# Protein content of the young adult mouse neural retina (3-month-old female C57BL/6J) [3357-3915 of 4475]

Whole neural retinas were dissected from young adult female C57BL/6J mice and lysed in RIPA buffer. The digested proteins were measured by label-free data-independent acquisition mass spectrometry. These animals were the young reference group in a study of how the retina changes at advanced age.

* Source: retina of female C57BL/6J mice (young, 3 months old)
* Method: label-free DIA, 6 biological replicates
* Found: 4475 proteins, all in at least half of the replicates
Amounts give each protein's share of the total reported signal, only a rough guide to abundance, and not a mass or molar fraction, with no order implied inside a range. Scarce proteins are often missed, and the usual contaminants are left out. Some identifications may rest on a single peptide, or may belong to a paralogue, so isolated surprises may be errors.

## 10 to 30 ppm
Gene name	Protein
Aaas	Aladin
Aacs	Acetoacetyl-CoA synthetase
Aamp	Angio-associated migratory protein
Abcb8	Mitochondrial potassium channel ATP-binding subunit
Abcf3	ATP-binding cassette sub-family F member 3
Ablim2	Actin-binding LIM protein 2
Acad12	Acyl-Coenzyme A dehydrogenase family, member 12
Acbd6	Acyl-CoA-binding domain-containing protein 6
Ace	Angiotensin-converting enzyme
Ache	Acetylcholinesterase
Actl6b	Actin-like protein 6B
Adarb1	Double-stranded RNA-specific editase 1
Adgrl3	Adhesion G protein-coupled receptor L3
Afg1l	AFG1-like ATPase
Agpat5	1-acyl-sn-glycerol-3-phosphate acyltransferase epsilon
Akap8	A-kinase anchor protein 8
Akt1s1	Proline-rich AKT1 substrate 1
Aldh1a7	Aldehyde dehydrogenase, cytosolic 1
Alg14	UDP-N-acetylglucosamine transferase subunit ALG14
Alg5	Dolichyl-phosphate beta-glucosyltransferase
Als2	Alsin
Amigo2	Amphoterin-induced protein 2
Ampd3	AMP deaminase 3
Amt	Aminomethyltransferase, mitochondrial
Ankfy1	Rabankyrin-5
Ankrd17	Ankyrin repeat domain-containing protein 17
Apbb1	Amyloid beta precursor protein binding family B member 1
App	Amyloid-beta precursor protein
Aqr	RNA helicase aquarius
Arfgef3	Brefeldin A-inhibited guanine nucleotide-exchange protein 3
Arfrp1	ADP-ribosylation factor-related protein 1
Arhgap32	Rho GTPase-activating protein 32
Arhgap5	Rho GTPase-activating protein 5
Arhgef7	Rho guanine nucleotide exchange factor 7
Armc8	Armadillo repeat-containing protein 8
Atad2b	ATPase family, AAA domain containing 2B
Atg2b	Autophagy-related protein 2 homolog B
Atg4b	Cysteine protease
Atp2c1	Calcium-transporting ATPase type 2C member 1
Atpaf1	ATP synthase mitochondrial F1 complex assembly factor 1
Atpaf2	ATP synthase mitochondrial F1 complex assembly factor 2
B2m	Beta-2-microglobulin
Bag4	BAG family molecular chaperone regulator 4
Bcap29	B-cell receptor-associated protein 29
Bcas3	BCAS3 microtubule associated cell migration factor
Bcr	Breakpoint cluster region protein
Bdh2	Dehydrogenase/reductase SDR family member 6
Bet1	BET1 homolog
Bop1	Ribosome biogenesis protein BOP1
Bri3bp	BRI3-binding protein
C3	Complement C3
Ca5b	Carbonic anhydrase 5B, mitochondrial
Cald1	Caldesmon 1
Camk1	Calcium/calmodulin-dependent protein kinase type 1
Camk4	Calcium/calmodulin-dependent protein kinase type IV
Camsap1	Calmodulin-regulated spectrin-associated protein 1
Camsap2	Calmodulin-regulated spectrin-associated protein 2
Casd1	N-acetylneuraminate (7)9-O-acetyltransferase
Ccdc12	Coiled-coil domain-containing protein 12
Ccdc127	Coiled-coil domain-containing protein 127
Ccdc51	Mitochondrial potassium channel
Ccnt1	Cyclin-T1
Cd82	CD82 antigen
Cdc16	Cell division cycle protein 16 homolog
Cdc23	Cell division cycle protein 23 homolog
Cdc42bpa	Serine/threonine-protein kinase MRCK alpha
Cdk5rap3	CDK5 regulatory subunit-associated protein 3
Cdk9	Cyclin-dependent kinase 9
Cept1	Choline/ethanolaminephosphotransferase 1
Chm	Rab proteins geranylgeranyltransferase component A 1
Chmp2b	Charged multivesicular body protein 2b
Clic4	Chloride intracellular channel protein 4
Clpx	ATP-dependent clpX-like chaperone, mitochondrial
Cnot10	CCR4-NOT transcription complex subunit 10
Cnot7	CCR4-NOT transcription complex subunit 7
Cnst	Consortin
Cntnap2	Contactin associated protein-like 2
Cog3	Conserved oligomeric Golgi complex subunit 3
Cog4	Conserved oligomeric Golgi complex subunit 4
Cog7	Conserved oligomeric Golgi complex subunit 7
Commd2	COMM domain-containing protein 2
Commd3	COMM domain-containing protein 3
Commd5	COMM domain-containing protein 5
Coq9	Ubiquinone biosynthesis protein COQ9, mitochondrial
Cpne1	Copine-1
Crb1	Protein crumbs homolog 1
Cryge	Gamma-crystallin E
Cryzl2	Quinone oxidoreductase-like protein 2
Csk	Tyrosine-protein kinase CSK
Ctdp1	RNA polymerase II subunit A C-terminal domain phosphatase
Cth	Cystathionine gamma-lyase
Ctps1	CTP synthase 1
Ctr9	RNA polymerase-associated protein CTR9 homolog
Cuedc2	CUE domain-containing protein 2
Custos	Protein CUSTOS
Cwc27	Spliceosome-associated protein CWC27 homolog
Cyfip1	Cytoplasmic FMR1-interacting protein 1
Dcun1d5	DCN1-like protein 5
Ddx56	Probable ATP-dependent RNA helicase DDX56
Degs1	Sphingolipid delta(4)-desaturase DES1
Dglucy	D-glutamate cyclase, mitochondrial
Dhx29	ATP-dependent RNA helicase DHX29
Dhx30	ATP-dependent RNA helicase DHX30
Dlg3	Disks large homolog 3
Dnajc3	DnaJ homolog subfamily C member 3
Dnttip2	Deoxynucleotidyltransferase terminal-interacting protein 2
Dock7	Dedicator of cytokinesis protein 7
Dolpp1	Dolichyldiphosphatase 1
Dpf2	Zinc finger protein ubi-d4
Dpp7	Dipeptidyl peptidase 2
Dpp9	Dipeptidyl peptidase 9
Dpy30	Protein dpy-30 homolog
Eed	Polycomb protein EED
Eef1akmt2	EEF1A lysine methyltransferase 2
Efnb2	Ephrin-B2
Elavl2	ELAV-like protein 2
Elmo2	Engulfment and cell motility protein 2
Elovl2	Very long chain fatty acid elongase 2
Elp4	Elongator complex protein 4
Entpd2	Ectonucleoside triphosphate diphosphohydrolase 2
Entpd5	Ectonucleoside triphosphate diphosphohydrolase 5
Eps8	Epidermal growth factor receptor kinase substrate 8
Erc1	ELKS/Rab6-interacting/CAST family member 1
Etnppl	Ethanolamine-phosphate phospho-lyase
Evl	Ena/VASP-like protein
Exd2	Exonuclease 3'-5' domain-containing protein 2
Exoc1	Exocyst complex component 1
Exoc2	Exocyst complex component 2
Exosc4	Exosome complex component RRP41
Exosc9	Exosome complex component RRP45
Fam234a	Protein FAM234A
Fermt2	Fermitin family homolog 2
Fgb	Fibrinogen beta chain
Ftl1	Ferritin light chain 1
Gab1	GRB2-associated-binding protein 1
Gabarapl1	Gamma-aminobutyric acid receptor-associated protein-like 1
Galt	Galactose-1-phosphate uridylyltransferase
Gamt	Guanidinoacetate N-methyltransferase
Ganc	Glucosidase, alpha
Gatc	Glutamyl-tRNA(Gln) amidotransferase subunit C, mitochondrial
Gbf1	Golgi-specific brefeldin A-resistance guanine nucleotide exchange factor 1
Gca	Grancalcin
Gdpgp1	GDP-D-glucose phosphorylase 1
Get1	Guided entry of tail-anchored proteins factor 1
Gid8	Glucose-induced degradation protein 8 homolog
Gipc1	PDZ domain-containing protein GIPC1
Gjd2	Gap junction delta-2 protein
Glb1	Beta-galactosidase
Glrb	Glycine receptor subunit beta
Gmeb2	Glucocorticoid modulatory element-binding protein 2
Gmpr	GMP reductase 1
Gmpr2	GMP reductase 2
Gnl3l	Guanine nucleotide-binding protein-like 3-like protein
Golga5	Golgin subfamily A member 5
Golm2	Protein GOLM2
Golph3	Golgi phosphoprotein 3
Gpalpp1	GPALPP motifs-containing protein 1
Gpsm1	G-protein-signaling modulator 1
Gpsm2	G-protein-signaling modulator 2
Grm2	Metabotropic glutamate receptor 2
Grm6	Metabotropic glutamate receptor 6
Gstk1	Glutathione S-transferase kappa 1
Gtf2a2	Transcription initiation factor IIA subunit 2
Gtf3c2	General transcription factor IIIC, polypeptide 2, beta
Gtf3c4	General transcription factor 3C polypeptide 4
Gtf3c5	General transcription factor 3C polypeptide 5
Gtpbp4	GTP-binding protein 4
H2-K1	H-2 class I histocompatibility antigen, K-B alpha chain
Hdac11	Histone deacetylase 11
Heatr3	HEAT repeat-containing protein 3
Higd1a	HIG1 domain family member 1A, mitochondrial
Hip1r	Huntingtin-interacting protein 1-related protein
Hmbs	Porphobilinogen deaminase
Hpx	Hemopexin
Hsdl2	Hydroxysteroid dehydrogenase-like protein 2
Hspbp1	Hsp70-binding protein 1
Ifit3	Interferon-induced protein with tetratricopeptide repeats 3
Ighg2c	Immunoglobulin heavy constant gamma 2C
Igsf11	Immunoglobulin superfamily member 11
Ints3	Integrator complex subunit 3
Ipo11	Importin-11
Ipo13	Importin-13
Isg15	Ubiquitin-like protein ISG15
Itgb8	Integrin beta-8
Itm2c	Integral membrane protein 2C
Jmjd6	Bifunctional arginine demethylase and lysyl-hydroxylase JMJD6
Kcmf1	E3 ubiquitin-protein ligase KCMF1
Kcna1	Potassium voltage-gated channel subfamily A member 1
Kcna5	Potassium voltage-gated channel subfamily A member 5
Kctd16	BTB/POZ domain-containing protein KCTD16
Khk	Ketohexokinase
Klc2	Kinesin light chain
Kpna1	Importin subunit alpha-5
Krr1	KRR1 small subunit processome component homolog
Krtcap2	Dolichyl-diphosphooligosaccharide--protein glycosyltransferase subunit KCP2
Kyat3	Kynurenine--oxoglutarate transaminase 3
Lage3	EKC/KEOPS complex subunit Lage3
Lamtor3	Ragulator complex protein LAMTOR3
Larp1	La-related protein 1
Ldb1	LIM domain-binding protein 1
Lims1	LIM and senescent cell antigen-like-containing domain protein 1
Mad2l1	Mitotic spindle assembly checkpoint protein MAD2A
Maged1	Melanoma-associated antigen D1
Mavs	Mitochondrial antiviral-signaling protein
Mblac2	Acyl-coenzyme A thioesterase MBLAC2
Mbnl2	Muscleblind-like protein 2
Mccc1	Methylcrotonoyl-CoA carboxylase subunit alpha, mitochondrial
Mccc2	Methylcrotonoyl-CoA carboxylase beta chain, mitochondrial
Mcfd2	Multiple coagulation factor deficiency protein 2 homolog
Mdga2	MAM domain-containing glycosylphosphatidylinositol anchor protein 2
Meak7	MTOR-associated protein MEAK7
Med19	Mediator of RNA polymerase II transcription subunit 19
Mettl1	tRNA (guanine-N(7)-)-methyltransferase
Mettl3	mRNA m(6)A methyltransferase
Mgst1	Microsomal glutathione S-transferase 1
Mia2	MIA SH3 domain ER export factor 2
Mid1	E3 ubiquitin-protein ligase Midline-1
Mif4gd	MIF4G domain-containing protein
Mindy1	Ubiquitin carboxyl-terminal hydrolase MINDY-1
Minpp1	Multiple inositol polyphosphate phosphatase 1
Mllt11	Protein AF1q
Mlst8	Target of rapamycin complex subunit LST8
Mpdz	Multiple PDZ domain protein
Mrpl23	Large ribosomal subunit protein uL23m
Mrpl49	Large ribosomal subunit protein mL49
Mrps23	Small ribosomal subunit protein mS23
Mrps34	Small ribosomal subunit protein mS34
Msmo1	Methylsterol monooxygenase 1
Mta1	Metastasis-associated protein MTA1
Mthfd2l	Bifunctional methylenetetrahydrofolate dehydrogenase/cyclohydrolase 2, mitochondrial
Mtmr1	Phosphatidylinositol-3-phosphate phosphatase MTMR1
Mtmr9	Myotubularin-related protein 9
Mttp	Microsomal triglyceride transfer protein large subunit
Mylk	Myosin light chain kinase, smooth muscle
Myo1c	Unconventional myosin-Ic
Myo1d	Unconventional myosin-Id
Myof	Myoferlin
Naa20	N-alpha-acetyltransferase 20
Nat10	RNA cytidine acetyltransferase
Nat14	Probable N-acetyltransferase 14
Ncbp3	Nuclear cap-binding protein subunit 3
Nck2	Cytoplasmic protein NCK2
Ncstn	Nicastrin
Necap2	Adaptin ear-binding coat-associated protein 2
Nefh	Neurofilament heavy polypeptide
Nek7	Serine/threonine-protein kinase Nek7
Nenf	Neudesin
Neo1	Neogenin
Nfs1	Cysteine desulfurase
Nrxn2	Neurexin-2
Nubpl	Iron-sulfur cluster transfer protein NUBPL
Nup37	Nucleoporin Nup37
Ogfr	Opioid growth factor receptor
Otud7b	OTU domain-containing protein 7B
Oxa1l	Mitochondrial inner membrane protein OXA1L
Pak1	Serine/threonine-protein kinase PAK 1
Pak1ip1	p21-activated protein kinase-interacting protein 1
Pbx1	Pre-B-cell leukemia transcription factor 1
Pbx3	Pre-B-cell leukemia transcription factor 3
Pcsk1n	ProSAAS
Pdk1	[Pyruvate dehydrogenase (acetyl-transferring)] kinase isozyme 1, mitochondrial
Pdpk1	3-phosphoinositide-dependent protein kinase 1
Pds5a	Sister chromatid cohesion protein PDS5 homolog A
Pes1	Pescadillo homolog
Pex14	Peroxisomal membrane protein PEX14
Pgam2	Phosphoglycerate mutase 2
Pgap1	GPI inositol-deacylase
Pgpep1	Pyroglutamyl-peptidase 1
Phax	Phosphorylated adapter RNA export protein
Pigb	GPI alpha-1,2-mannosyltransferase 3
Pitrm1	Presequence protease, mitochondrial
Pkia	cAMP-dependent protein kinase inhibitor alpha
Plekhf2	Pleckstrin homology domain-containing family F member 2
Plekho2	Pleckstrin homology domain-containing family O member 2
Plscr3	Phospholipid scramblase 3
Pmpca	Mitochondrial-processing peptidase subunit alpha
Pnpo	Pyridoxine-5'-phosphate oxidase
Polb	DNA polymerase beta
Polg2	DNA polymerase subunit gamma-2
Polr2d	DNA-directed RNA polymerase II subunit RPB4
Ppcdc	Phosphopantothenoylcysteine decarboxylase
Ppfia1	Ppfia1 protein
Ppp1r12c	Protein phosphatase 1 regulatory subunit 12C
Prkce	Protein kinase C epsilon type
Prkci	Protein kinase C iota type
Prorsd1	Prolyl-tRNA synthetase associated domain-containing protein 1
Prp4k	Serine/threonine-protein kinase PRP4 homolog
Prpf3	U4/U6 small nuclear ribonucleoprotein Prp3
Prrc1	Protein PRRC1
Ptcd3	Small ribosomal subunit protein mS39
Q80WR5	UPF0688 protein C1orf174 homolog
Q80X32	UPF0461 protein C5orf24 homolog
Qki	KH domain-containing RNA-binding protein QKI
Qrsl1	Glutamyl-tRNA(Gln) amidotransferase subunit A, mitochondrial
Rab11fip2	Rab11 family-interacting protein 2
Rab11fip5	Rab11 family-interacting protein 5
Rab12	Ras-related protein Rab-12
Rab23	RAB23, member RAS oncogene family
Rabgap1	Rab GTPase-activating protein 1
Ralb	Ras-related protein Ral-B
Ralgapa1	Ral GTPase-activating protein subunit alpha-1
Ralgapb	Ral GTPase activating protein, beta subunit (non-catalytic)
Ranbp9	Ran-binding protein 9
Rap1gap2	Rap1 GTPase-activating protein 2
Rasgrf2	Ras-specific guanine nucleotide-releasing factor 2
Rax	Retinal homeobox protein Rx
Rbm27	RNA-binding protein 27
Rbm42	RNA-binding protein 42
Rbm5	RNA-binding protein 5
Rbm7	RNA-binding protein 7
Rcor3	REST corepressor 3
Reps1	RalBP1-associated Eps domain-containing protein 1
Rfc2	Replication factor C subunit 2
Rfk	Riboflavin kinase
Rhbdd2	Rhomboid domain-containing protein 2
Ric8b	Chaperone Ric-8B
Rims1	Regulating synaptic membrane exocytosis protein 1
Rlig1	RNA ligase 1
Rnf13	E3 ubiquitin-protein ligase RNF13
Rnf214	RING finger protein 214
Rnf220	E3 ubiquitin-protein ligase Rnf220
Rpa2	Replication protein A 32 kDa subunit
Rrp1	Ribosomal RNA processing protein 1 homolog A
Rsbn1	Lysine-specific demethylase 9
Rsu1	Ras suppressor protein 1
Rxrb	Retinoic acid receptor RXR-beta
S100a11	Protein S100-A11
S100a4	Protein S100-A4
Scaf11	SR-related CTD-associated factor 11
Scaf4	SR-related and CTD-associated factor 4
Scrib	Protein scribble homolog
Scyl2	SCY1-like protein 2
Sdc3	Syndecan-3
Sdf4	45 kDa calcium-binding protein
Sec11c	Signal peptidase complex catalytic subunit SEC11C
Serinc1	Serine incorporator 1
Serpina1b	Alpha-1-antitrypsin 1-2
Setd3	Actin-histidine N-methyltransferase
Shoc2	Leucine-rich repeat protein SHOC-2
Slc13a5	Na(+)/citrate cotransporter
Slc23a2	Solute carrier family 23 member 2
Slc25a24	Mitochondrial adenyl nucleotide antiporter SLC25A24
Slc25a51	Mitochondrial nicotinamide adenine dinucleotide transporter SLC25A51
Slc39a7	Zinc transporter SLC39A7
Slc9a6	Sodium/hydrogen exchanger 6
Slc9a7	Sodium/hydrogen exchanger 7
Slirp	SRA stem-loop-interacting RNA-binding protein, mitochondrial
Smarcal1	SWI/SNF-related matrix-associated actin-dependent regulator of chromatin subfamily A-like protein 1
Sorl1	Sortilin-related receptor
Spryd4	SPRY domain-containing protein 4
Spryd7	SPRY domain-containing protein 7
Srcin1	SRC kinase signaling inhibitor 1
Ssrp1	FACT complex subunit SSRP1
Ssu72	RNA polymerase II subunit A C-terminal domain phosphatase SSU72
Stk25	Serine/threonine-protein kinase 25
Stom	Stomatin
Stx8	Syntaxin-8
Sult4a1	Sulfotransferase 4A1
Supv3l1	ATP-dependent RNA helicase SUPV3L1, mitochondrial
Surf6	Surfeit locus protein 6
Syt7	Synaptotagmin VII
Taf6	Transcription initiation factor TFIID subunit 6
Tamm41	Phosphatidate cytidylyltransferase, mitochondrial
Taok1	Serine/threonine-protein kinase TAO1
Tbc1d17	TBC1 domain family member 17
Tbcd	Tubulin-specific chaperone D
Tfcp2	Alpha-globin transcription factor CP2
Tfip11	Tuftelin-interacting protein 11
Thoc3	THO complex subunit 3
Timm10b	Mitochondrial import inner membrane translocase subunit Tim10 B
Timmdc1	Complex I assembly factor TIMMDC1, mitochondrial
Tk2	Thymidine kinase 2, mitochondrial
Tmem87a	Transmembrane protein 87A
Tmem9	Proton-transporting V-type ATPase complex assembly regulator TMEM9
Tmod3	Tropomodulin-3
Tox2	TOX high mobility group box family member 2
Tpmt	Thiopurine S-methyltransferase
Traf3ip3	TRAF3-interacting JNK-activating modulator
Trafd1	TRAF-type zinc finger domain-containing protein 1
Trappc9	Trafficking protein particle complex subunit 9
Trip12	E3 ubiquitin-protein ligase TRIP12
Trpm1	Transient receptor potential cation channel subfamily M member 1
Tsc1	Hamartin
Tsen15	tRNA-splicing endonuclease subunit Sen15
Tssc4	U5 small nuclear ribonucleoprotein TSSC4
Tusc2	Tumor suppressor candidate 2
Tut1	Speckle targeted PIP5K1A-regulated poly(A) polymerase
Twf2	Twinfilin-2
Txnrd2	Thioredoxin reductase 2
Ube2j1	Ubiquitin-conjugating enzyme E2 J1
Ubqln4	Ubiquilin-4
Vamp3	Vesicle-associated membrane protein 3
Vamp8	Vesicle-associated membrane protein 8
Vcam1	Vascular cell adhesion protein 1
Vps33a	Vacuolar protein sorting-associated protein 33A
Vps52	Vacuolar protein sorting-associated protein 52 homolog
Vti1a	Vesicle transport through interaction with t-SNAREs 1A
Wasl	Actin nucleation-promoting factor WASL
Wdr18	WD repeat-containing protein 18
Wdr4	tRNA (guanine-N(7)-)-methyltransferase non-catalytic subunit WDR4
Wtap	Pre-mRNA-splicing regulator WTAP
Xpot	Exportin-T
Xrcc6	X-ray repair cross-complementing protein 6
Xxylt1	Xyloside xylosyltransferase 1
Yipf4	Protein YIPF4
Ylpm1	YLP motif containing 1
Zbtb8os	Protein archease
Zc2hc1a	Zinc finger C2HC domain-containing protein 1A
Zdhhc5	Palmitoyltransferase ZDHHC5
Zfpl1	Zinc finger protein-like 1
Zmat2	Zinc finger matrin-type protein 2
Znf346	Zinc finger protein 346
Znf428	Zinc finger protein 428
Znf830	Zinc finger protein 830
Zpr1	Zinc finger protein ZPR1

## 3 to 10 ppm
Gene	Protein
Ankrd54	Ankyrin repeat domain-containing protein 54
Ap3m1	AP-3 complex subunit mu-1
Apoa4	Apolipoprotein A-IV
Atp13a1	Endoplasmic reticulum transmembrane helix translocase
Atp9a	Probable phospholipid-transporting ATPase IIA
B9d1	B9 domain-containing protein 1
Bag1	BAG family molecular chaperone regulator 1
C1qc	Complement C1q subcomponent subunit C
Camlg	Guided entry of tail-anchored proteins factor CAMLG
Carm1	Histone-arginine methyltransferase CARM1
Cars2	Probable cysteine--tRNA ligase, mitochondrial
Cast	Calpastatin
Ccs	Copper chaperone for superoxide dismutase
Cdk14	Cyclin-dependent kinase 14
Ciao1	Probable cytosolic iron-sulfur protein assembly protein CIAO1
Cisd3	CDGSH iron-sulfur domain-containing protein 3, mitochondrial
Cltrn	Collectrin
Cnot11	CCR4-NOT transcription complex subunit 11
Cnot3	CCR4-NOT transcription complex subunit 3
Colgalt1	Procollagen galactosyltransferase 1
Commd1	COMM domain-containing protein 1
Cpsf2	Cleavage and polyadenylation specificity factor subunit 2
Cradd	Death domain-containing protein CRADD
Cyp51a1	Lanosterol 14-alpha demethylase
Dab2ip	Disabled homolog 2-interacting protein
Dbr1	Lariat debranching enzyme
Ddx50	ATP-dependent RNA helicase DDX50
Dlgap4	Disks large-associated protein 4
Dnajb12	DnaJ homolog subfamily B member 12
Dpy19l1	Protein C-mannosyl-transferase DPY19L1
Eefsec	Selenocysteine-specific elongation factor
Ehbp1	EH domain-binding protein 1
Ermp1	Endoplasmic reticulum metallopeptidase 1
Esyt2	Extended synaptotagmin-2
Exoc7	Exocyst complex component 7
Exoc8	Exocyst complex component 8
Fbxo21	F-box only protein 21
Fgf1	Fibroblast growth factor 1
Fibp	Acidic fibroblast growth factor intracellular-binding protein
Gabbr2	Gamma-aminobutyric acid type B receptor subunit 2
Glrx	Glutaredoxin-1
Gmds	GDP-mannose 4,6 dehydratase
Gngt2	Guanine nucleotide-binding protein G(I)/G(S)/G(O) subunit gamma-T2
Gpaa1	GPI-anchor transamidase component GPAA1
Gpr180	Integral membrane protein GPR180
Gtf2e2	General transcription factor IIE subunit 2
Gtf3c3	General transcription factor IIIC, polypeptide 3
Hectd1	E3 ubiquitin-protein ligase
Hemk2	Methyltransferase HEMK2
Hip1	Huntingtin-interacting protein 1
Hmgn3	High mobility group nucleosome-binding domain-containing protein 3
Hs2st1	Heparan sulfate 2-O-sulfotransferase 1
Hspa14	Heat shock 70 kDa protein 14
Insr	Insulin receptor
Ipo9	Importin-9
Irf9	Interferon regulatory factor 9
Irgm1	Immunity-related GTPase family M protein 1
Ivns1abp	Influenza virus NS1A-binding protein homolog
Kif3a	Kinesin-like protein KIF3A
Kng1	Kininogen-1
Lgals3	Galectin-3
Lgsn	Lengsin
Lpcat2	Lysophosphatidylcholine acyltransferase 2
Mbnl1	Muscleblind like splicing regulator 1
Mrps33	Small ribosomal subunit protein mS33
Myh11	Myosin-11
Naa10	N-alpha-acetyltransferase 10
Ncoa1	Nuclear receptor coactivator 1
Nmi	N-myc-interactor
Npc1	NPC intracellular cholesterol transporter 1
Nufip2	FMR1-interacting protein NUFIP2
Numb	Protein numb homolog
Ogfrl1	Opioid growth factor receptor-like protein 1
Pabpc4	Polyadenylate-binding protein
Pals1	Protein PALS1
Papola	Poly(A) polymerase alpha
Pcdh7	Protocadherin 7
Phf8	Histone lysine demethylase PHF8
Pi4k2a	Phosphatidylinositol 4-kinase type 2-alpha
Pias1	E3 SUMO-protein ligase PIAS1
Pik3c3	Phosphatidylinositol 3-kinase catalytic subunit type 3
Pik3r4	Phosphoinositide 3-kinase regulatory subunit 4
Plaat3	Phospholipase A and acyltransferase 3
Plekha5	Pleckstrin homology domain containing, family A member 5
Plekha6	Pleckstrin homology domain-containing family A member 6
Pnisr	Arginine/serine-rich protein PNISR
Ppp1r1b	Protein phosphatase 1 regulatory subunit 1B
Ppp4c	Serine/threonine-protein phosphatase 4 catalytic subunit
Ppp6r2	Serine/threonine-protein phosphatase 6 regulatory subunit 2
Purg	Purine-rich element-binding protein gamma
Pvalb	Parvalbumin alpha
Pxn	Paxillin
Q91V76	Ester hydrolase C11orf54 homolog
Rap2b	Ras-related protein Rap-2b
Rbm6	RNA binding motif protein 6
Rce1	CAAX prenyl protease 2
Rp2	Protein XRP2
Rpe65	Retinoid isomerohydrolase
Rras2	Ras-related protein R-Ras2
Scfd2	Sec1 family domain-containing protein 2
Scg3	Secretogranin-3
Sec14l1	SEC14-like protein 1
Sec24a	Protein transport protein Sec24A
Senp7	Sentrin-specific protease 7
Sez6l2	Seizure 6-like protein 2
Sipa1l3	Signal-induced proliferation-associated 1-like protein 3
Skic3	Superkiller complex protein 3
Slc1a1	Excitatory amino acid transporter 3
Slc4a1	Band 3 anion transport protein
Slc4a1ap	Solute carrier family 4 (anion exchanger), member 1, adaptor protein
Snta1	Syntrophin, acidic 1
Stac2	SH3 and cysteine-rich domain-containing protein 2
Stag1	Cohesin subunit SA-1
Stx17	Syntaxin-17
Surf1	Surfeit locus protein 1
Syn3	Synapsin-3
Sys1	Protein SYS1 homolog
Syt6	Synaptotagmin-6
Tasp1	Threonine aspartase 1
Tbpl1	TATA box-binding protein-like 1
Thoc7	THO complex subunit 7 homolog
Tmem106b	Transmembrane protein 106B
Tmem38a	Trimeric intracellular cation channel type A
Tns3	Tensin-3
Triqk	Triple QxxK/R motif-containing protein
Trmt6	tRNA (adenine(58)-N(1))-methyltransferase non-catalytic subunit TRM6
Tspyl4	Testis-specific Y-encoded-like protein 4
Ttc5	Tetratricopeptide repeat protein 5
Tubgcp2	Gamma-tubulin complex component 2
Tyw5	tRNA wybutosine-synthesizing protein 5
Ube2a	Ubiquitin-conjugating enzyme E2 A
Ubp1	Upstream-binding protein 1
Uros	Uroporphyrinogen-III synthase
Use1	Vesicle transport protein USE1
Vps26c	Vacuolar protein sorting-associated protein 26C
Wdr11	WD repeat-containing protein 11
Wdr26	WD repeat-containing protein 26
Wdr41	WD repeat-containing protein 41
Yipf3	Protein YIPF3
Ythdc1	YTH domain-containing protein 1
Zc3hc1	Zinc finger C3HC-type protein 1
Zmynd8	Zinc finger, MYND-type containing 8
Znf24	Zinc finger protein 24
Zscan26	Zinc finger and SCAN domain-containing protein 26